Oryza sativa Os06g0178900 H(+)-exporting diphosphatase

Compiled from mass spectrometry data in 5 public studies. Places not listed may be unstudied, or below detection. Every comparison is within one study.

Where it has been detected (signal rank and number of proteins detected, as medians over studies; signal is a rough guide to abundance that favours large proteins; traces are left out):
seed: no. 1100 of 6000 (1 study)
leaf: no. 1600 of 7500 (3 studies, 820 to 3500)
shoot: no. 1500 of 4300 (1 study)
shoot (Oryza sativa with Rhizoctonia solani): no. 1500 of 4300 (1 study)

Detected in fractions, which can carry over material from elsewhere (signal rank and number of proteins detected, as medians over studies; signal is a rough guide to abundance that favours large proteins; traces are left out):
leaf, plasma membrane: no. 160 of 2000 (1 study)
leaf sheath, plasma membrane: no. 400 of 1900 (1 study)

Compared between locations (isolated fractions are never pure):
Oryza sativa | seed vs leaf | 1.9-fold higher (n=3)